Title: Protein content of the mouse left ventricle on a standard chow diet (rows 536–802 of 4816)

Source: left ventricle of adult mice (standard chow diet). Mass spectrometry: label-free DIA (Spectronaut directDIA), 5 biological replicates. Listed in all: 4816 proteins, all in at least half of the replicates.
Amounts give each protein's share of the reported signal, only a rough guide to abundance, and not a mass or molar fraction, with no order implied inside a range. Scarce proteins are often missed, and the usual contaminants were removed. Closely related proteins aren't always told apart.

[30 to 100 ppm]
Gene	Description
Abracl	Costars family protein ABRACL
Acp1	Low molecular weight phosphotyrosine protein phosphatase
Acp6	Lysophosphatidic acid phosphatase type 6
Acsf2	Medium-chain acyl-CoA ligase ACSF2, mitochondrial
Actr1a	Alpha-centractin
Actr2	Actin-related protein 2
Acyp1	Acylphosphatase-1
Adipoq	Adiponectin
Adk	Adenosine kinase
Adsl	Adenylosuccinate lyase
Adss1	Adenylosuccinate synthetase isozyme 1
Afg1l	AFG1-like ATPase
Afg3l1	Mitochondrial inner membrane m-AAA protease component AFG3L1
Agl	Glycogen debranching enzyme
Ago3	Protein argonaute-3
Ahcy	Adenosylhomocysteinase
Ak4	Adenylate kinase 4, mitochondrial
Akr1a1	Aldo-keto reductase family 1 member A1
Aldh4a1	Delta-1-pyrroline-5-carboxylate dehydrogenase, mitochondrial
Anp32a	Acidic leucine-rich nuclear phosphoprotein 32 family member A
Anxa3	Annexin A3
Anxa4	Annexin A4
Anxa7	Annexin A7
Apoa2	Apolipoprotein A-II
Apoh	Beta-2-glycoprotein 1
Apool	MICOS complex subunit Mic27
Arf3/Arf1	ADP-ribosylation factor 3
Art3	Ecto-ADP-ribosyltransferase 3
Atad3a	ATPase family AAA domain-containing protein 3A
Atox1	Copper transport protein ATOX1
Banf1	Barrier-to-autointegration factor
Bckdhb	2-oxoisovalerate dehydrogenase subunit beta, mitochondrial
Bcl2l13	Bcl-2-like protein 13
Bgn	Biglycan
Bola3	BolA-like protein 3
Bri3bp	BRI3-binding protein
C3	Complement C3
Ca1	Carbonic anhydrase 1
Camk2d	Calcium/calmodulin-dependent protein kinase type II subunit delta
Capn2	Calpain-2 catalytic subunit
Cav3	Caveolin-3
Cavin4	Caveolae-associated protein 4
Ccdc90b	Coiled-coil domain-containing protein 90B, mitochondrial
Cdc42	Cell division control protein 42 homolog
Ces1d	Carboxylesterase 1D
Chchd7	Coiled-coil-helix-coiled-coil-helix domain-containing protein 7
Cisd2	CDGSH iron-sulfur domain-containing protein 2
Ckb	Creatine kinase B-type
Clu	Clusterin
Cluh	Clustered mitochondria protein homolog
Cmc1	COX assembly mitochondrial protein homolog
Cmc2	COX assembly mitochondrial protein 2 homolog
Coq6	Ubiquinone biosynthesis monooxygenase COQ6, mitochondrial
Coq8a	Atypical kinase COQ8A, mitochondrial
Cpt1a	Carnitine O-palmitoyltransferase 1, liver isoform
Crmp1	Dihydropyrimidinase-related protein 1
Csrp1	Cysteine and glycine-rich protein 1
Dars1	Aspartate--tRNA ligase, cytoplasmic
Dctn2	Dynactin subunit 2
Ddx39a	ATP-dependent RNA helicase DDX39A
Ddx3x	ATP-dependent RNA helicase DDX3X
Ddx5	Probable ATP-dependent RNA helicase DDX5
Denr	Density-regulated protein
Dnpep	Aspartyl aminopeptidase
Dst	Dystonin
Dync1h1	Cytoplasmic dynein 1 heavy chain 1
Ecsit	Evolutionarily conserved signaling intermediate in Toll pathway, mitochondrial
Eef1a1	Elongation factor 1-alpha 1
Eef1b	Elongation factor 1-beta
Eef1d	Elongation factor 1-delta
Eif5a	Eukaryotic translation initiation factor 5A-1
Eprs1	Bifunctional glutamate/proline--tRNA ligase
Esd	S-formylglutathione hydrolase
Fabp5	Fatty acid-binding protein 5
Fam136a	Protein FAM136A
Fbln5	Fibulin-5
Fdx1	Adrenodoxin, mitochondrial
Fermt2	Fermitin family homolog 2
Fhl2	Four and a half LIM domains protein 2
Ftl1	Ferritin
Fus	RNA-binding protein FUS
Fxn	Frataxin, mitochondrial
Gbe1	1,4-alpha-glucan-branching enzyme
Gdi1	Rab GDP dissociation inhibitor alpha
Gdi2	Rab GDP dissociation inhibitor beta
Gfm1	Elongation factor G, mitochondrial
Ghitm	Growth hormone-inducible transmembrane protein
Gja1	Gap junction alpha-1 protein
Glrx5	Glutaredoxin-related protein 5, mitochondrial
Gm49804	Small ribosomal subunit protein eS10
Gm56451	Predicted gene, 56451
Gpd1	Glycerol-3-phosphate dehydrogenase [NAD(+)], cytoplasmic
Gpd1l	Glycerol-3-phosphate dehydrogenase 1-like protein
Gpx1	Glutathione peroxidase 1
Gpx3	Glutathione peroxidase 3
Gpx4	Phospholipid hydroperoxide glutathione peroxidase GPX4
Grhpr	Glyoxylate reductase/hydroxypyruvate reductase
Gsn	Gelsolin
Gstm5	Glutathione S-transferase Mu 5
Gstz1	Maleylacetoacetate isomerase
Gys1	Glycogen [starch] synthase, muscle
H2az1/H2az2	Histone H2A.Z
Hagh	Hydroxyacylglutathione hydrolase, mitochondrial
Hint2	Adenosine 5'-monophosphoramidase HINT2
Hmgb1	High mobility group protein B1
Hmgcl	Hydroxymethylglutaryl-CoA lyase, mitochondrial
Hnrnpa3	Heterogeneous nuclear ribonucleoprotein A3
Hnrnpd	Heterogeneous nuclear ribonucleoprotein D0
Hnrnpk	Heterogeneous nuclear ribonucleoprotein K
Hnrnpu	Heterogeneous nuclear ribonucleoprotein U
Hopx	Homeodomain-only protein
Hspb2	Heat shock protein beta-2
Hspb7	Heat shock protein beta-7
Htra2	Serine protease HTRA2, mitochondrial
Ilk	Scaffold protein ILK
Isca2	Iron-sulfur cluster assembly 2 homolog, mitochondrial
Itgb1	Integrin beta-1
Jup	Junction plakoglobin
Klhl41	Kelch-like protein 41
Kng1	Kininogen-1
L2hgdh	L-2-hydroxyglutarate dehydrogenase, mitochondrial
Lcp1	Plastin-2
Letm1	Mitochondrial proton/calcium exchanger protein
Limch1	LIM and calponin homology domains-containing protein 1
Luc7l	Putative RNA-binding protein Luc7-like 1
Macroh2a2	Core histone macro-H2A.2
Mcee	Methylmalonyl-CoA epimerase, mitochondrial
Mgst3	Glutathione S-transferase 3, mitochondrial
Micos13	MICOS complex subunit MIC13
Mlip	Muscular LMNA-interacting protein
Mmut	Methylmalonyl-CoA mutase, mitochondrial
Mrrf	Ribosome-recycling factor, mitochondrial
Msn	Moesin
Mtnd5	NADH-ubiquinone oxidoreductase chain 5
Mtres1	Mitochondrial transcription rescue factor 1
Mtx1	Metaxin-1
Myh1	Myosin-1
Myot	Myotilin
Nap1l4	Nucleosome assembly protein 1-like 4
Naxd	ATP-dependent (S)-NAD(P)H-hydrate dehydratase
Ndufaf2	NADH dehydrogenase [ubiquinone] 1 alpha subcomplex assembly factor 2
Ndufaf3	NADH dehydrogenase [ubiquinone] 1 alpha subcomplex assembly factor 3
Ndufaf4	NADH dehydrogenase [ubiquinone] 1 alpha subcomplex assembly factor 4
Neb	Nebulin
Nexn	Nexilin
Nfu1	NFU1 iron-sulfur cluster scaffold homolog, mitochondrial
Nit2	Omega-amidase NIT2
Npepps	Puromycin-sensitive aminopeptidase
Nrdc	Nardilysin
Nsfl1c	NSFL1 cofactor p47
Obscn	Obscurin
Opa3	Optic atrophy 3 protein homolog
Pacsin2	Protein kinase C and casein kinase substrate in neurons protein 2
Pacsin3	Protein kinase C and casein kinase II substrate protein 3
Pcca	Propionyl-CoA carboxylase alpha chain, mitochondrial
Pcmt1	Protein-L-isoaspartate(D-aspartate) O-methyltransferase
Pcx	Pyruvate carboxylase
Pdha2	Pyruvate dehydrogenase E1 component subunit alpha, testis-specific form, mitochondrial
Pdhx	Pyruvate dehydrogenase protein X component, mitochondrial
Pdia3	Protein disulfide-isomerase A3
Pdia6	Protein disulfide-isomerase A6
Phpt1	14 kDa phosphohistidine phosphatase
Pi4ka	Phosphatidylinositol 4-kinase alpha
Plec	Plectin
Plin4	Perilipin 4
Pmm2	Phosphomannomutase 2
Ppa1	Inorganic pyrophosphatase
Ppib	Peptidyl-prolyl cis-trans isomerase B
Ppp1cb	Serine/threonine-protein phosphatase PP1-beta catalytic subunit
Ppp2ca	Serine/threonine-protein phosphatase 2A catalytic subunit alpha isoform
Ppp2r1a	Serine/threonine-protein phosphatase 2A 65 kDa regulatory subunit A alpha isoform
Prkacb	cAMP-dependent protein kinase catalytic subunit beta
Prxl2b	Prostamide/prostaglandin F synthase
Psma1	Proteasome subunit alpha type-1
Psmc2	26S proteasome regulatory subunit 7
Psmc6	26S proteasome regulatory subunit 10B
Psmd1	26S proteasome non-ATPase regulatory subunit 1
Ptges2	Prostaglandin E synthase 2
Qars1	Glutamine--tRNA ligase
Rab2a	Ras-related protein Rab-2A
Rab7a	Ras-related protein Rab-7a
Ran	GTP-binding nuclear protein Ran
Rap1a	Ras-related protein Rap-1A
Rhoc	Rho-related GTP-binding protein RhoC
Rnh1	Ribonuclease inhibitor
Romo1	Reactive oxygen species modulator 1
Rpl10	Large ribosomal subunit protein uL16
Rpl10a	Ribosomal protein
Rpl12	Large ribosomal subunit protein uL11
Rpl13a	Large ribosomal subunit protein uL13
Rpl14	Large ribosomal subunit protein eL14
Rpl15	Large ribosomal subunit protein eL15
Rpl17	Large ribosomal subunit protein uL22
Rpl22	Large ribosomal subunit protein eL22
Rpl23a	Large ribosomal subunit protein uL23
Rpl24	Large ribosomal subunit protein eL24
Rpl27	Large ribosomal subunit protein eL27
Rpl28	Large ribosomal subunit protein eL28
Rpl29	Large ribosomal subunit protein eL29
Rpl32	Large ribosomal subunit protein eL32
Rpl35	Large ribosomal subunit protein uL29
Rpl36	Large ribosomal subunit protein eL36
Rpl5	Large ribosomal subunit protein uL18
Rpl8	Large ribosomal subunit protein uL2
Rplp0	Large ribosomal subunit protein uL10
Rplp1	Large ribosomal subunit protein P1
Rplp2	Large ribosomal subunit protein P2
Rps11	Small ribosomal subunit protein uS17
Rps13	Small ribosomal subunit protein uS15
Rps15	Small ribosomal subunit protein uS19
Rps15a	Small ribosomal subunit protein uS8
Rps16	Small ribosomal subunit protein uS9
Rps2	Small ribosomal subunit protein uS5
Rps21	Small ribosomal subunit protein eS21
Rps23	Small ribosomal subunit protein uS12
Rps26	Small ribosomal subunit protein eS26
Rps27l	Small ribosomal subunit protein eS27-like
Rps3a	Small ribosomal subunit protein eS1
Rsu1	Ras suppressor protein 1
Rtn4	Reticulon-4
Rtn4ip1	NAD(P)H oxidoreductase RTN4IP1, mitochondrial
S100a13	Protein S100-A13
S100a9	Protein S100-A9
Serpina1b	Alpha-1-antitrypsin 1-2
Serpina1e	Alpha-1-antitrypsin 1-5
Serpina3m	Serine protease inhibitor A3M
Serpinh1	Serpin H1
Skp1	S-phase kinase-associated protein 1
Slc25a31	ADP/ATP translocase 4
Slc27a1	Long-chain fatty acid transport protein 1
Slirp	SRA stem-loop-interacting RNA-binding protein, mitochondrial
Smpx	Small muscular protein
Spryd4	SPRY domain-containing protein 4
St13	Hsc70-interacting protein
Stom	Stomatin
Sumo2	Small ubiquitin-related modifier 2
Synpo	Synaptopodin
Taldo1	Transaldolase
Tfam	Transcription factor A, mitochondrial
Timm10	Mitochondrial import inner membrane translocase subunit Tim10
Timm8a1	Mitochondrial import inner membrane translocase subunit Tim8 A
Timmdc1	Complex I assembly factor TIMMDC1, mitochondrial
Tmed10	Transmembrane emp24 domain-containing protein 10
Tmem109	Voltage-gated monoatomic cation channel TMEM109
Tmem126a	Transmembrane protein 126A
Tmem143	Transmembrane protein 143
Tmod1	Tropomodulin-1
Tmpo	Lamina-associated polypeptide 2, isoforms beta/delta/epsilon/gamma
Tmsb10	Thymosin beta-10
Tomm22	Mitochondrial import receptor subunit TOM22 homolog
Tomm40	Mitochondrial import receptor subunit TOM40 homolog
Tomm5	Mitochondrial import receptor subunit TOM5 homolog
Tpm2	Tropomyosin beta chain
Tpm4	Tropomyosin alpha-4 chain
Tst	Thiosulfate sulfurtransferase
Ttr	Transthyretin
Tuba8	Tubulin alpha-8 chain
Txn2	Thioredoxin, mitochondrial
Ube2k	Ubiquitin-conjugating enzyme E2 K
Ube2l3	Ubiquitin-conjugating enzyme E2 L3
Ube2m	NEDD8-conjugating enzyme Ubc12
Unc45b	Protein unc-45 homolog B
Usp14	Ubiquitin carboxyl-terminal hydrolase 14
Vps26a	Vacuolar protein sorting-associated protein 26A
Vwa8	von Willebrand factor A domain-containing protein 8
Xirp1	Xin actin-binding repeat containing 1
Ywhah	14-3-3 protein eta